Cer 33:1;O2

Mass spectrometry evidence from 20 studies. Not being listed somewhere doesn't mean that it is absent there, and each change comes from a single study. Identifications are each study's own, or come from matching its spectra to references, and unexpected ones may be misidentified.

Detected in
  blood plasma (Homo sapiens): 5 studies
  hippocampus (Mus musculus): 2 studies
  hypothalamus (Mus musculus): 2 studies
  duodenum (Canis lupus familiaris): 1 study
  ileum (Canis lupus familiaris): 1 study
  colon (Canis lupus familiaris): 1 study
  rectum (Canis lupus familiaris): 1 study
  urine (Homo sapiens): 1 study
  kidney (Homo sapiens): 1 study
  K562 cells (Homo sapiens): 1 study
  jejunum lumen (Homo sapiens): 1 study
  umbilical cord blood plasma (Homo sapiens): 1 study
  cord blood plasma (Homo sapiens): 1 study
  blood serum (Homo sapiens): 1 study
  aortic valve (Homo sapiens): 1 study
  juvenile whole animal (Metacarcinus magister): 1 study
  cecal contents (Mus musculus): 1 study
  proximal small intestine (Mus musculus): 1 study
  distal small intestine (Mus musculus): 1 study
  peritoneal macrophages (Mus musculus): 1 study
  bone marrow-derived macrophages (Mus musculus): 1 study
  gastric antrum (Mus musculus): 1 study
  gastric corpus (Mus musculus): 1 study
  basal ganglia (Mus musculus): 1 study
  cerebellum (Mus musculus): 1 study
  cerebral cortex (Mus musculus): 1 study
  medulla (Mus musculus): 1 study
  midbrain (Mus musculus): 1 study
  olfactory bulb (Mus musculus): 1 study
  pons (Mus musculus): 1 study
  thalamus (Mus musculus): 1 study
  heart (Mus musculus): 1 study

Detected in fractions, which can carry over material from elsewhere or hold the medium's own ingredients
  gastric antrum, isolated glands (Mus musculus): 1 study
  gastric corpus, isolated glands (Mus musculus): 1 study

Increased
  fibrotic vs mildly diseased section — tricuspid aortic valve tissue from female patients with fibro-calcific aortic valve disease — 6.4-fold (n=6)
  calcific vs mildly diseased section — tricuspid aortic valve tissue from female patients with fibro-calcific aortic valve disease — 13-fold (n=6)
  calcific vs mildly diseased section — tricuspid aortic valve tissue from male patients with fibro-calcific aortic valve disease — 5.1-fold (n=8)
  calcific vs mildly diseased section — bicuspid aortic valve tissue from female patients with fibro-calcific aortic valve disease — 21-fold (n=4)
  calcific vs mildly diseased section — bicuspid aortic valve tissue from male patients with fibro-calcific aortic valve disease — 7.4-fold (n=4)
  R92W-TnT mutant vs control — hearts of mice — 1.7-fold (n=8)